== Lipid transfer protein (LOC100191531) in Zea mays ==

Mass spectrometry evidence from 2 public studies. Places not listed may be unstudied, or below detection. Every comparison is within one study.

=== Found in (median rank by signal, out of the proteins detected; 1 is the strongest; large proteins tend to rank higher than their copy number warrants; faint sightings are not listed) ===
leaf (Zea mays with Bipolaris maydis)	#230 of 680 (1 study)

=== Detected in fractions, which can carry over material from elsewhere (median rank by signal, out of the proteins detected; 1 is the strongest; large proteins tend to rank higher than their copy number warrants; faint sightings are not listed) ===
leaf, depleted of abundant proteins	#320 of 2100 (1 study)

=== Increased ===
drought (10 days) vs well-watered, in inbred B73 [RuBisCO-depleted leaf extracts of maize inbred B73]: 3.1x (n=3)